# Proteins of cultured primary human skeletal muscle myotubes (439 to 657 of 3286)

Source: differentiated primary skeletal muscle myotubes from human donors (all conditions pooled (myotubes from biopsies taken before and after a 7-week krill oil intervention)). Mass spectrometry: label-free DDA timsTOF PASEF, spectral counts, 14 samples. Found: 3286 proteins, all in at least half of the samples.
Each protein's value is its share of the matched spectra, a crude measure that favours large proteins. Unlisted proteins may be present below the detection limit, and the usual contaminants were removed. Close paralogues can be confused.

439. ABCC1 [P33527] — 560 ppm
440. ANXA4 [P09525] — 560 ppm
441. PALLD [Q8WX93] — 560 ppm
442. ACOT9 [Q9Y305] — 560 ppm
443. SF3B3 [Q15393] — 550 ppm
444. SPAG9 [O60271] — 550 ppm
445. NT5E [P21589] — 550 ppm
446. GBF1 [Q92538] — 550 ppm
447. FHOD1 [Q9Y613] — 550 ppm, detected in 13 of 14
448. CSE1L [P55060] — 550 ppm
449. PA2G4 [Q9UQ80] — 550 ppm
450. PLXNB2 [O15031] — 550 ppm
451. TWF2 [Q6IBS0] — 550 ppm
452. PRDX5 [P30044] — 550 ppm
453. SSB [P05455] — 550 ppm
454. GLB1 [P16278] — 550 ppm
455. PSMD5 [Q16401] — 550 ppm
456. SNX6 [Q9UNH7] — 550 ppm
457. CANX [P27824] — 550 ppm
458. LRRC59 [Q96AG4] — 550 ppm
459. FAF2 [Q96CS3] — 540 ppm
460. WASHC4 [Q2M389] — 540 ppm
461. PSMD3 [O43242] — 540 ppm
462. GOT2 [P00505] — 540 ppm
463. PREP [P48147] — 540 ppm
464. HSPB6 [O14558] — 540 ppm
465. SEPTIN9 [Q9UHD8] — 540 ppm
466. HIBADH [P31937] — 540 ppm
467. APEH [P13798] — 540 ppm
468. CTSB [P07858] — 540 ppm
469. NARS1 [O43776] — 540 ppm
470. SRP72 [O76094] — 540 ppm
471. MAPK3 [P27361] — 540 ppm
472. CNDP2 [Q96KP4] — 540 ppm
473. NANS [Q9NR45] — 540 ppm
474. ERLIN2 [O94905] — 530 ppm
475. PSMD13 [Q9UNM6] — 530 ppm
476. PSMA7 [O14818] — 530 ppm
477. PRMT1 [Q99873] — 530 ppm
478. LMNB1 [P20700] — 530 ppm
479. IFI16 [Q16666] — 530 ppm, detected in 13 of 14
480. PFKM [P08237] — 530 ppm
481. UFL1 [O94874] — 530 ppm
482. YWHAQ [P27348] — 530 ppm
483. PSMD4 [P55036] — 520 ppm
484. TMED10 [P49755] — 520 ppm
485. HNRNPL [P14866] — 520 ppm
486. ALDH7A1 [P49419] — 520 ppm
487. H6PD [O95479] — 520 ppm
488. SELENBP1 [Q13228] — 520 ppm
489. HEXB [P07686] — 510 ppm
490. STOML2 [Q9UJZ1] — 510 ppm
491. LASP1 [Q14847] — 510 ppm
492. IGF2BP3 [O00425] — 510 ppm
493. PSME1 [Q06323] — 510 ppm
494. P3H1 [Q32P28] — 510 ppm
495. MRC2 [Q9UBG0] — 510 ppm
496. CTNND1 [O60716] — 510 ppm
497. PRKAR2A [P13861] — 510 ppm
498. PSMC1 [P62191] — 510 ppm
499. XPO1 [O14980] — 510 ppm
500. SLC25A24 [Q6NUK1] — 510 ppm
501. ARPC1A [Q92747] — 510 ppm
502. SFPQ [P23246] — 510 ppm
503. LAP3 [P28838] — 510 ppm
504. AK1 [P00568] — 510 ppm
505. DCLK1 [O15075] — 500 ppm
506. PAFAH1B1 [P43034] — 500 ppm
507. RAB14 [P61106] — 500 ppm
508. PPP1CA [P62136] — 500 ppm
509. SRM [P19623] — 500 ppm
510. TP53BP1 [Q12888] — 500 ppm
511. RPS4X [P62701] — 500 ppm
512. PSAT1 [Q9Y617] — 500 ppm
513. SHMT2 [P34897] — 500 ppm
514. ANXA11 [P50995] — 500 ppm
515. FABP5 [Q01469] — 500 ppm
516. CAMK2D [Q13557] — 500 ppm
517. RPL6 [Q02878] — 500 ppm
518. HNRNPA1 [P09651] — 500 ppm
519. ACSL4 [O60488] — 490 ppm
520. PPL [O60437] — 490 ppm, detected in 10 of 14
521. MME [P08473] — 490 ppm
522. HSPG2 [P98160] — 490 ppm
523. ARPC1B [O15143] — 490 ppm
524. PDLIM1 [O00151] — 490 ppm
525. SRPRA [P08240] — 490 ppm
526. PSMD6 [Q15008] — 490 ppm
527. RPL9 [P32969] — 490 ppm
528. EIF3M [Q7L2H7] — 480 ppm
529. PSMB1 [P20618] — 480 ppm
530. AIMP1 [Q12904] — 480 ppm
531. TPM4 [P67936] — 480 ppm
532. CDC42BPB [Q9Y5S2] — 480 ppm
533. VPS13C [Q709C8] — 480 ppm
534. CAV1 [Q03135] — 480 ppm
535. RPS12 [P25398] — 480 ppm
536. CORO1C [Q9ULV4] — 470 ppm
537. PDIA6 [Q15084] — 470 ppm
538. AKR1C3 [P42330] — 470 ppm
539. UQCRC1 [P31930] — 470 ppm
540. HEXA [P06865] — 470 ppm
541. LSS [P48449] — 470 ppm
542. EIF4G2 [P78344] — 470 ppm
543. FHL2 [Q14192] — 470 ppm
544. UBA6 [A0AVT1] — 470 ppm
545. NOP58 [Q9Y2X3] — 470 ppm
546. PSMA2 [P25787] — 470 ppm
547. PSMD11 [O00231] — 470 ppm
548. PFN1 [P07737] — 470 ppm
549. ZC3HAV1 [Q7Z2W4] — 470 ppm
550. TOM1 [O60784] — 470 ppm
551. HSPB1 [P04792] — 460 ppm
552. HARS1 [P12081] — 460 ppm
553. NAGLU [P54802] — 460 ppm
554. DLST [P36957] — 460 ppm
555. ADK [P55263] — 460 ppm
556. RPL7 [P18124] — 460 ppm
557. GNB2 [P62879] — 460 ppm
558. FAM120A [Q9NZB2] — 460 ppm
559. XRCC5 [P13010] — 460 ppm
560. EIF6 [P56537] — 460 ppm
561. FARSA [Q9Y285] — 460 ppm
562. DCTN2 [Q13561] — 460 ppm
563. DDX19A [Q9NUU7] — 460 ppm
564. ALDH1A3 [P47895] — 460 ppm, detected in 13 of 14
565. ANK2 [Q01484] — 460 ppm
566. NBAS [A2RRP1] — 460 ppm, detected in 13 of 14
567. ARF4 [P18085] — 460 ppm
568. UBAP2L [Q14157] — 460 ppm
569. RECQL [P46063] — 460 ppm
570. RPL5 [P46777] — 460 ppm
571. DBN1 [Q16643] — 450 ppm
572. PSMC6 [P62333] — 450 ppm
573. EIF5B [O60841] — 450 ppm
574. RNF213 [Q63HN8] — 450 ppm
575. SCRN1 [Q12765] — 450 ppm
576. DECR1 [Q16698] — 450 ppm
577. NNMT [P40261] — 450 ppm
578. MTOR [P42345] — 450 ppm
579. PEBP1 [P30086] — 450 ppm
580. ERO1A [Q96HE7] — 450 ppm
581. EIF5A [P63241] — 450 ppm
582. MPRIP [Q6WCQ1] — 450 ppm
583. PGLS [O95336] — 450 ppm
584. GNPDA1 [P46926] — 450 ppm
585. CTSC [P53634] — 450 ppm
586. EIF3CL [B5ME19] — 450 ppm
587. NME1 [P15531] — 450 ppm
588. PEPD [P12955] — 450 ppm
589. STRAP [Q9Y3F4] — 440 ppm
590. MCCC2 [Q9HCC0] — 440 ppm
591. AK2 [P54819] — 440 ppm
592. NIBAN1 [Q9BZQ8] — 440 ppm
593. AKR7A2 [O43488] — 440 ppm
594. CS [O75390] — 440 ppm
595. RAB2A [P61019] — 440 ppm
596. SUCLG1 [P53597] — 440 ppm
597. PDLIM7 [Q9NR12] — 440 ppm
598. VPS26A [O75436] — 440 ppm
599. ACOT7 [O00154] — 440 ppm
600. MAOA [P21397] — 440 ppm
601. ESD [P10768] — 440 ppm
602. HNRNPUL2 [Q1KMD3] — 440 ppm
603. VASP [P50552] — 440 ppm
604. STOM [P27105] — 440 ppm
605. HERC4 [Q5GLZ8] — 440 ppm
606. LRRC47 [Q8N1G4] — 440 ppm
607. SCARB2 [Q14108] — 440 ppm
608. IPO4 [Q8TEX9] — 440 ppm
609. GSR [P00390] — 440 ppm
610. EMC1 [Q8N766] — 440 ppm
611. PCBP2 [Q15366] — 430 ppm
612. RANGAP1 [P46060] — 430 ppm
613. CKAP5 [Q14008] — 430 ppm
614. QDPR [P09417] — 430 ppm
615. IDH2 [P48735] — 430 ppm
616. HSD17B12 [Q53GQ0] — 430 ppm
617. RAP1B [P61224] — 430 ppm
618. VAC14 [Q08AM6] — 430 ppm
619. KHSRP [Q92945] — 430 ppm
620. TOMM40 [O96008] — 430 ppm
621. RAB21 [Q9UL25] — 430 ppm
622. PXN [P49023] — 430 ppm
623. RCN1 [Q15293] — 430 ppm
624. TGM2 [P21980] — 430 ppm
625. EIF4A1 [P60842] — 430 ppm
626. MTCH2 [Q9Y6C9] — 430 ppm
627. H2BC11 [P06899] — 430 ppm
628. RPS6 [P62753] — 420 ppm
629. TXN [P10599] — 420 ppm
630. LMAN1 [P49257] — 420 ppm
631. PGM3 [O95394] — 420 ppm
632. RPL10A [P62906] — 420 ppm
633. NCLN [Q969V3] — 420 ppm
634. RPL8 [P62917] — 420 ppm
635. MAPRE1 [Q15691] — 420 ppm
636. HSPA12A [O43301] — 420 ppm
637. AGL [P35573] — 420 ppm
638. CALR [P27797] — 420 ppm
639. RO60 [P10155] — 420 ppm
640. DDX39B [Q13838] — 420 ppm
641. BLVRB [P30043] — 420 ppm
642. RPS17 [P08708] — 420 ppm
643. SCCPDH [Q8NBX0] — 420 ppm
644. APMAP [Q9HDC9] — 420 ppm
645. NUP93 [Q8N1F7] — 420 ppm
646. RPS9 [P46781] — 420 ppm
647. DNAJC11 [Q9NVH1] — 420 ppm
648. YBX1 [P67809] — 410 ppm
649. HP1BP3 [Q5SSJ5] — 410 ppm
650. FLII [Q13045] — 410 ppm
651. SDCBP [O00560] — 410 ppm
652. NONO [Q15233] — 410 ppm
653. MYO6 [Q9UM54] — 410 ppm
654. ATP2B1 [P20020] — 410 ppm
655. COPS3 [Q9UNS2] — 410 ppm
656. ETFDH [Q16134] — 410 ppm
657. PAK2 [Q13177] — 410 ppm